At3g06040 – Ribosomal protein L12/ ATP-dependent Clp protease adaptor protein ClpS family protein, Arabidopsis thaliana [AT3G06040]

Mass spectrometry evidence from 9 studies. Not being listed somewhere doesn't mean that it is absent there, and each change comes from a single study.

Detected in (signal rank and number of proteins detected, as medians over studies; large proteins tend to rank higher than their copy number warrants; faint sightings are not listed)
root	#3200 of 7100 (2 studies, 2600 to 3800)
whole plant	#3800 of 7700 (2 studies, 3300 to 4300)
seedling	#3800 of 6100 (4 studies, 1500 to 4400)
seed	#5300 of 7800 (1 study)

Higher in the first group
nitrogen starvation vs control with nitrogen, in atg7 knockout, in Arabidopsis thaliana plants: 1.9× (n=4)

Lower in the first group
72 h white light vs 0 h (etiolated), in whole seedlings of Arabidopsis thaliana Col-0 grown 3 days in the dark: 1.9× (n=3)
96 h white light vs 0 h (etiolated), in whole seedlings of Arabidopsis thaliana Col-0 grown 3 days in the dark: 2× (n=3)
carbon starvation vs control with carbon, in atg5 knockout, in Arabidopsis thaliana plants: 2.1× (n=4)
nitrogen starvation vs control with nitrogen, in atg5 knockout, in Arabidopsis thaliana plants: 1.9× (n=4)